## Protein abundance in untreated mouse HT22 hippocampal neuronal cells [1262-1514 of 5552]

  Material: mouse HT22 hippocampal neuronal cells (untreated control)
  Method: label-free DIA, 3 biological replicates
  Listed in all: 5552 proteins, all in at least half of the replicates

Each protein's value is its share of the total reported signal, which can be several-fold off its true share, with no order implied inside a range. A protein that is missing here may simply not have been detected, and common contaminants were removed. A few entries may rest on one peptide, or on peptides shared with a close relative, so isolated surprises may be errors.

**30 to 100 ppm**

| gene name | name |
| --- | --- |
| Aacs | Acetoacetyl-CoA synthetase |
| Abcd3 | ATP-binding cassette sub-family D member 3 |
| Acaa1a | 3-ketoacyl-CoA thiolase A, peroxisomal |
| Acsf3 | Malonate--CoA ligase ACSF3, mitochondrial |
| Adam10 | Disintegrin and metalloproteinase domain-containing protein 10 |
| Add1 | Alpha-adducin |
| Add3 | Gamma-adducin |
| Afg3l2 | Mitochondrial inner membrane m-AAA protease component AFG3L2 |
| Agpat3 | 1-acyl-sn-glycerol-3-phosphate acyltransferase gamma |
| Agps | Alkyldihydroxyacetonephosphate synthase, peroxisomal |
| Aldh6a1 | Methylmalonate-semialdehyde/malonate-semialdehyde dehydrogenase [acylating], mitochondrial |
| Anxa11 | Annexin A11 |
| Ap1m1 | AP-1 complex subunit mu-1 |
| Apip | Methylthioribulose-1-phosphate dehydratase |
| Apmap | Adipocyte plasma membrane-associated protein |
| Arap1 | Arf-GAP with Rho-GAP domain, ANK repeat and PH domain-containing protein 1 |
| Arhgdib | Rho GDP-dissociation inhibitor 2 |
| Arhgef2 | Rho guanine nucleotide exchange factor 2 |
| Arpin | Arpin |
| Arpp19 | cAMP-regulated phosphoprotein 19 |
| Atox1 | Copper transport protein ATOX1 |
| Atp5me | ATP synthase F(0) complex subunit e, mitochondrial |
| Bphl | Serine hydrolase BPHL |
| Bpnt2 | Golgi-resident adenosine 3',5'-bisphosphate 3'-phosphatase |
| Ca5b | Carbonic anhydrase 5B, mitochondrial |
| Carhsp1 | Calcium-regulated heat stable protein 1 |
| Cbr3 | Carbonyl reductase [NADPH] 3 |
| Cdk2 | Cyclin-dependent kinase 2 |
| Cds2 | Phosphatidate cytidylyltransferase 2 |
| Colec12 | Collectin-12 |
| Cops3 | COP9 signalosome complex subunit 3 |
| Cops5 | COP9 signalosome complex subunit 5 |
| Cops7a | COP9 signalosome complex subunit 7a |
| Cops8 | COP9 signalosome complex subunit 8 |
| Cox17 | Cytochrome c oxidase copper chaperone |
| Cox7a2l | Cytochrome c oxidase subunit 7A2-like, mitochondrial |
| Cpne1 | Copine-1 |
| Crat | Carnitine O-acetyltransferase |
| Creld2 | Protein disulfide isomerase Creld2 |
| Crk | Adapter molecule crk |
| Crot | Peroxisomal carnitine O-octanoyltransferase |
| Crtap | Cartilage-associated protein |
| Csde1 | Cold shock domain-containing protein E1 |
| Cstf2 | Cleavage stimulation factor subunit 2 |
| Cth | Cystathionine gamma-lyase |
| Ctnna1 | Catenin alpha-1 |
| Ctnnd1 | Catenin delta-1 |
| Cttn | Src substrate cortactin |
| Dap3 | Small ribosomal subunit protein mS29 |
| Dctn1 | Dynactin subunit 1 |
| Ddah1 | N(G),N(G)-dimethylarginine dimethylaminohydrolase 1 |
| Degs1 | Sphingolipid delta(4)-desaturase DES1 |
| Dhrs4 | Dehydrogenase/reductase SDR family member 4 |
| Diablo | Diablo IAP-binding mitochondrial protein |
| Dnaja3 | DnaJ homolog subfamily A member 3, mitochondrial |
| Dnm2 | Dynamin-2 |
| Dnmt1 | DNA (cytosine-5)-methyltransferase 1 |
| Dock7 | Dedicator of cytokinesis protein 7 |
| Dync1li1 | Cytoplasmic dynein 1 light intermediate chain 1 |
| Dynlrb1 | Dynein light chain roadblock-type 1 |
| Eci2 | Enoyl-CoA delta isomerase 2 |
| Edc4 | Enhancer of mRNA-decapping protein 4 |
| Eif2a | Eukaryotic translation initiation factor 2A |
| Eif5 | Eukaryotic translation initiation factor 5 |
| Elmo2 | Engulfment and cell motility protein 2 |
| Emd | Emerin |
| Eml4 | Echinoderm microtubule-associated protein-like 4 |
| Eps15 | Epidermal growth factor receptor substrate 15 |
| Etf1 | Eukaryotic peptide chain release factor subunit 1 |
| Ewsr1 | RNA-binding protein EWS |
| Ezr | Ezrin |
| Faf1 | FAS-associated factor 1 |
| Farsa | Phenylalanine--tRNA ligase alpha subunit |
| Fhl2 | Four and a half LIM domains protein 2 |
| Fth1 | Ferritin heavy chain |
| Fxn | Frataxin, mitochondrial |
| Fxr1 | RNA-binding protein FXR1 |
| Gfus | GDP-L-fucose synthase |
| Gk | Glycerol kinase |
| Glrx5 | Glutaredoxin-related protein 5, mitochondrial |
| Gnao1 | Guanine nucleotide-binding protein G(o) subunit alpha |
| Gpx8 | Probable glutathione peroxidase 8 |
| Hexa | Beta-hexosaminidase subunit alpha |
| Hibadh | 3-hydroxyisobutyrate dehydrogenase, mitochondrial |
| Hint1 | Adenosine 5'-monophosphoramidase HINT1 |
| Hk2 | Hexokinase-2 |
| Hnrnpa0 | Heterogeneous nuclear ribonucleoprotein A0 |
| Hp1bp3 | Heterochromatin protein 1-binding protein 3 |
| Idh3g | Isocitrate dehydrogenase [NAD] subunit gamma 1, mitochondrial |
| Idi1 | Isopentenyl-diphosphate Delta-isomerase 1 |
| Ifi30 | Gamma-interferon-inducible lysosomal thiol reductase |
| Inmt | Indolethylamine N-methyltransferase |
| Ist1 | IST1 homolog |
| Itgav | Integrin alpha-V |
| Itpa | Inosine triphosphate pyrophosphatase |
| Kpna1 | Importin subunit alpha-5 |
| Lamtor5 | Ragulator complex protein LAMTOR5 |
| Las1l | Ribosomal biogenesis protein LAS1L |
| Lbr | Delta(14)-sterol reductase LBR |
| Lima1 | LIM domain and actin-binding protein 1 |
| Lsm7 | U6 snRNA-associated Sm-like protein LSm7 |
| Lss | Lanosterol synthase |
| Man2a1 | Alpha-mannosidase 2 |
| Map2k2 | Dual specificity mitogen-activated protein kinase kinase 2 |
| Mars1 | Methionine--tRNA ligase, cytoplasmic |
| Mecr | Enoyl-[acyl-carrier-protein] reductase, mitochondrial |
| Mob1b | MOB kinase activator 1B |
| Mov10 | Putative helicase MOV-10 |
| Mrpl19 | Large ribosomal subunit protein bL19m |
| Mrpl37 | Large ribosomal subunit protein mL37 |
| Mrpl4 | Large ribosomal subunit protein uL4m |
| Mrps16 | Small ribosomal subunit protein bS16m |
| Mta2 | Metastasis-associated protein MTA2 |
| Mtch1 | Mitochondrial carrier homolog 1 |
| Mtdh | Protein LYRIC |
| Mtpn | Myotrophin |
| Myef2 | Myelin expression factor 2 |
| Nadk2 | NAD kinase 2, mitochondrial |
| Nae1 | NEDD8-activating enzyme E1 regulatory subunit |
| Nckap1 | Nck-associated protein 1 |
| Ncln | BOS complex subunit NCLN |
| Ndrg1 | Protein NDRG1 |
| Ndufa10 | NADH dehydrogenase [ubiquinone] 1 alpha subcomplex subunit 10, mitochondrial |
| Ndufa12 | NADH dehydrogenase [ubiquinone] 1 alpha subcomplex subunit 12 |
| Ndufa7 | NADH dehydrogenase [ubiquinone] 1 alpha subcomplex subunit 7 |
| Ndufa8 | NADH dehydrogenase [ubiquinone] 1 alpha subcomplex subunit 8 |
| Ndufb1 | NADH dehydrogenase [ubiquinone] 1 beta subcomplex subunit 1 |
| Ndufb4 | NADH dehydrogenase [ubiquinone] 1 beta subcomplex subunit 4 |
| Ndufb6 | NADH dehydrogenase [ubiquinone] 1 beta subcomplex subunit 6 |
| Ndufc2 | NADH dehydrogenase [ubiquinone] 1 subunit C2 |
| Ndufs7 | NADH dehydrogenase [ubiquinone] iron-sulfur protein 7, mitochondrial |
| Nipsnap3b | Protein NipSnap homolog 3B |
| Nmral1 | NmrA-like family domain-containing protein 1 |
| Nolc1 | Nucleolar and coiled-body phosphoprotein 1 |
| Nploc4 | Nuclear protein localization protein 4 homolog |
| Nrdc | Nardilysin |
| Nrm | Nurim |
| Nt5c3b | 7-methylguanosine phosphate-specific 5'-nucleotidase |
| Numa1 | Nuclear mitotic apparatus protein 1 |
| Nxf1 | Nuclear RNA export factor 1 |
| Pak1 | Serine/threonine-protein kinase PAK 1 |
| Pbdc1 | Protein PBDC1 |
| Pccb | Propionyl-CoA carboxylase beta chain, mitochondrial |
| Pdcd5 | Programmed cell death protein 5 |
| Pdcd6 | Programmed cell death protein 6 |
| Pdxdc1 | Pyridoxal-dependent decarboxylase domain-containing protein 1 |
| Pelp1 | Proline-, glutamic acid- and leucine-rich protein 1 |
| Pgap1 | GPI inositol-deacylase |
| Pgp | Glycerol-3-phosphate phosphatase |
| Pigs | GPI-anchor transamidase component PIGS |
| Pitpna | Phosphatidylinositol transfer protein alpha isoform |
| Pla2g15 | Lysosomal phospholipase A and acyltransferase |
| Pla2g4a | Cytosolic phospholipase A2 |
| Plin3 | Perilipin-3 |
| Plod1 | Procollagen-lysine,2-oxoglutarate 5-dioxygenase 1 |
| Plxnb2 | Plexin-B2 |
| Pml | Protein PML |
| Pola1 | DNA polymerase alpha catalytic subunit |
| Ppfibp1 | Liprin-beta-1 |
| Ppox | Protoporphyrinogen oxidase |
| Ppp1cb | Serine/threonine-protein phosphatase PP1-beta catalytic subunit |
| Prc1 | Protein regulator of cytokinesis 1 |
| Prmt5 | Protein arginine N-methyltransferase 5 |
| Prpf4 | U4/U6 small nuclear ribonucleoprotein Prp4 |
| Prps1 | Ribose-phosphate pyrophosphokinase 1 |
| Prpsap2 | Phosphoribosyl pyrophosphate synthase-associated protein 2 |
| Psen1 | Presenilin-1 |
| Psmd5 | 26S proteasome non-ATPase regulatory subunit 5 |
| Psph | Phosphoserine phosphatase |
| Ptbp3 | Polypyrimidine tract-binding protein 3 |
| Qars1 | Glutamine--tRNA ligase |
| Rab35 | Ras-related protein Rab-35 |
| Rab5c | Ras-related protein Rab-5C |
| Rala | Ras-related protein Ral-A |
| Rangap1 | Ran GTPase-activating protein 1 |
| Rbm25 | RNA-binding protein 25 |
| Rbpj | Recombining binding protein suppressor of hairless |
| Rcc1 | Regulator of chromosome condensation |
| Rhog | Rho-related GTP-binding protein RhoG |
| Rhot1 | Mitochondrial Rho GTPase 1 |
| Rnf213 | E3 ubiquitin-protein ligase RNF213 |
| Rpl35 | Large ribosomal subunit protein uL29 |
| Rps6ka3 | Ribosomal protein S6 kinase alpha-3 |
| Rraga | Ras-related GTP-binding protein A |
| Rrbp1 | Ribosome-binding protein 1 |
| Rrm2 | Ribonucleoside-diphosphate reductase subunit M2 |
| Sar1b | Small COPII coat GTPase SAR1B |
| Scamp3 | Secretory carrier-associated membrane protein 3 |
| Sec23a | Protein transport protein Sec23A |
| Sec61a2 | Protein transport protein Sec61 subunit alpha isoform 2 |
| Sec63 | Translocation protein SEC63 homolog |
| Septin8 | Septin-8 |
| Sf3a2 | Splicing factor 3A subunit 2 |
| Sh3bgrl3 | SH3 domain-binding glutamic acid-rich-like protein 3 |
| Shmt1 | Serine hydroxymethyltransferase, cytosolic |
| Skic8 | Superkiller complex protein 8 |
| Slc1a5 | Neutral amino acid transporter B(0) |
| Slc25a17 | Peroxisomal membrane protein PMP34 |
| Slc30a7 | Zinc transporter 7 |
| Slfn9 | Schlafen family member 9 |
| Smc1a | Structural maintenance of chromosomes protein 1A |
| Smchd1 | Structural maintenance of chromosomes flexible hinge domain-containing protein 1 |
| Smu1 | WD40 repeat-containing protein SMU1 |
| Snrpf | Small nuclear ribonucleoprotein F |
| Snx1 | Sorting nexin-1 |
| Snx12 | Sorting nexin-12 |
| Snx9 | Sorting nexin-9 |
| Sptlc2 | Serine palmitoyltransferase 2 |
| Srsf6 | Serine/arginine-rich splicing factor 6 |
| Stom | Stomatin |
| Suclg1 | Succinate--CoA ligase [ADP/GDP-forming] subunit alpha, mitochondrial |
| Supt5h | Transcription elongation factor SPT5 |
| Supv3l1 | ATP-dependent RNA helicase SUPV3L1, mitochondrial |
| Surf4 | Surfeit locus protein 4 |
| Swap70 | Switch-associated protein 70 |
| Tamm41 | Phosphatidate cytidylyltransferase, mitochondrial |
| Tfam | Transcription factor A, mitochondrial |
| Thumpd1 | THUMP domain-containing protein 1 |
| Timm22 | Mitochondrial import inner membrane translocase subunit Tim22 |
| Tm9sf2 | Transmembrane 9 superfamily member 2 |
| Tmem126a | Transmembrane protein 126A |
| Tmod3 | Tropomodulin-3 |
| Tmtc3 | Protein O-mannosyl-transferase TMTC3 |
| Tmx4 | Thioredoxin-related transmembrane protein 4 |
| Tomm34 | Mitochondrial import receptor subunit TOM34 |
| Top1 | DNA topoisomerase 1 |
| Tpp2 | Tripeptidyl-peptidase 2 |
| Tpr | Nucleoprotein TPR |
| Tra2a | Transformer-2 protein homolog alpha |
| Trappc13 | Trafficking protein particle complex subunit 13 |
| Trnt1 | CCA tRNA nucleotidyltransferase 1, mitochondrial |
| Tsn | Translin |
| Tubal3 | Tubulin alpha chain-like 3 |
| Txndc17 | Thioredoxin domain-containing protein 17 |
| Uba6 | Ubiquitin-like modifier-activating enzyme 6 |
| Ube2d3 | Ubiquitin-conjugating enzyme E2 D3 |
| Ube2z | Ubiquitin-conjugating enzyme E2 Z |
| Ublcp1 | Ubiquitin-like domain-containing CTD phosphatase 1 |
| Ubr4 | E3 ubiquitin-protein ligase UBR4 |
| Uchl3 | Ubiquitin carboxyl-terminal hydrolase isozyme L3 |
| Uchl5 | Ubiquitin carboxyl-terminal hydrolase isozyme L5 |
| Ufm1 | Ubiquitin-fold modifier 1 |
| Uqcr11 | Cytochrome b-c1 complex subunit 10 |
| Usp9x | Ubiquitin carboxyl-terminal hydrolase 9X |
| Vapb | Vesicle-associated membrane protein-associated protein B |
| Vma21 | Vacuolar ATPase assembly integral membrane protein Vma21 |
| Vmp1 | Vacuole membrane protein 1 |
| Vwa5a | von Willebrand factor A domain-containing protein 5A |
| Xdh | Xanthine dehydrogenase/oxidase |
| Xpnpep3 | Xaa-Pro aminopeptidase 3 |
| Xpo5 | Exportin-5 |
| Zswim9 | Uncharacterized protein ZSWIM9 |
| Zyx | Zyxin |